## Osbpl8 (Oxysterol-binding protein) in Rattus norvegicus [A0A0G2JXN8]

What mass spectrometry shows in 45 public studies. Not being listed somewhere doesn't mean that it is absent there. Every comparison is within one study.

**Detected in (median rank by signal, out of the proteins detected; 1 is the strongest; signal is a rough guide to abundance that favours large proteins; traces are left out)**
• atrial cardiomyocytes; #1000 of 4400 (1 study)
• biotube graft; #620 of 1600 (1 study)
• frontal cortex; #1400 of 5800 (2 studies, 1100 to 1700)
• nucleus accumbens; #1600 of 5900 (2 studies, 1200 to 2000)
• R28 cells; #1400 of 4200 (1 study)
• neurointermediate lobe of pituitary; #1800 of 7400 (2 studies, 1300 to 2300)
• cortical neurons; #1200 of 3300 (2 studies)
• kidney; #1900 of 7300 (3 studies, 940 to 2100)
• PC12 cells; #1400 of 3600 (1 study)
• kidney tubules; #1800 of 5900 (1 study)
• RCS cells; #1400 of 3400 (1 study)
• NR8383 cells; #1900 of 6000 (1 study)
• INS-1E cells; #2700 of 10000 (1 study)
• submandibular gland; #2000 of 4700 (1 study)
• brain; #2000 of 3900 (3 studies, 2000 to 3000)
• hippocampus; #2600 of 6800 (4 studies, 2200 to 3000)
• thymus; #2000 of 3800 (1 study)
• heart; #2700 of 6400 (3 studies, 2300 to 2800)
• lung; #3000 of 7600 (2 studies, 2900 to 3000)
• liver; #2600 of 5300 (2 studies, 1800 to 3400)
• primitive heart tube; #3100 of 7100 (1 study)
• cultured neuronal cells; #2900 of 6300 (1 study)
• glomerulus; #2900 of 6200 (1 study)
• bone marrow mesenchymal stromal cells; #3200 of 7300 (1 study)
• medial amygdala; #2600 of 4500 (1 study)
• heart left ventricle; #2200 of 3300 (1 study)
• astrocytes; #2400 of 3700 (1 study)
• cerebral cortex; #2600 of 3900 (1 study)
• medial prefrontal cortex; #2800 of 4500 (1 study)
• spinal cord; #3600 of 6700 (2 studies, 2500 to 4600)
• testis; #3300 of 5600 (1 study)
• Sertoli cells; #3000 of 4400 (1 study)
• cerebellum molecular layer; #3400 of 5100 (1 study)

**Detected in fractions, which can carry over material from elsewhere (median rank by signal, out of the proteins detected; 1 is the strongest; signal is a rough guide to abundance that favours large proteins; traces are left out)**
• L6 myoblasts, membranes; #550 of 6200 (1 study)
• frontal cortex, synaptosomes; #860 of 6700 (1 study)
• INS-1E cells, membranes; #1400 of 9300 (1 study)
• INS-1E cells, nucleus; #1500 of 9300 (1 study)

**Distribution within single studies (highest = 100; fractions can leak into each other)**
• kidney 100, lung 43, testis 40
• tumor cell spheroids 100, angiotumoroids 50, microvascular fragment spheroids 48
• fractions of INS-1E cells: nucleus 100, membranes 96, whole 40, cytoplasm 2

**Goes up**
• left ventricular myocardium of adult male Sprague-Dawley rats; 4 h after 13.5 min ischemia-reperfusion vs early time point, without preconditioning: 1.4-fold (n=8)

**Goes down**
• angiotumoroids of primary rat breast tumor cells co-cultured with adipose-derived microvascular fragments in low-attachment culture vs spheroids of primary rat breast tumor cells grown in low-attachment culture; angiotumoroid (tumor cells plus microvascular fragments) vs tumor cell spheroid: 2-fold (n=4)
• membrane-enriched fraction of rat L6 myoblast cell line differentiated into myotubes; 7-day myotubes vs undifferentiated myoblasts: 1.4-fold (n=3)

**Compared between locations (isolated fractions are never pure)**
• Rattus norvegicus INS-1E cells; cytoplasm vs total lysate: 29-fold lower (n=3)
• Rattus norvegicus INS-1E cells; membrane fraction vs total lysate: 1.9-fold higher (n=3)
• Rattus norvegicus INS-1E cells; nucleus vs total lysate: 2.4-fold higher (n=3)
• Rattus norvegicus; tubules vs glomeruli, after ex vivo perifusion: 2.8-fold higher (n=3)
• Rattus norvegicus; lung vs kidney: 2.5-fold lower (n=4)
• Rattus norvegicus; testis vs kidney: 2.4-fold lower (n=4)

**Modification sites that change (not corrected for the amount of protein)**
• S64 phosphorylation (A0A0G2JXN8): differentiated rat L6 myotubes; hyperosmotic stress vs untreated: 2-fold higher (n=3)